== Uncharacterized protein (LOC100817128) in Glycine max ==

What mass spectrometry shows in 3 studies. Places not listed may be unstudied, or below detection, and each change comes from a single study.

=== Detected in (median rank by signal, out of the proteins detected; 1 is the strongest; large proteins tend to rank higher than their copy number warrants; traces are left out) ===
- root  #1100 of 5500 (1 study)
- leaf  #1400 of 7200 (1 study)
- radicle  #1900 of 3100 (1 study)

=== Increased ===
- flooding (2 days) vs non-flooded, in wild type [roots including hypocotyl of 4-day-old soybean seedlings, cultivar Enrei]: 4.5× (n=3)
- flooding (2 days) vs non-flooded, in mutant line [roots including hypocotyl of 4-day-old soybean seedlings, flooding-tolerant mutant line]: 4.4× (n=3)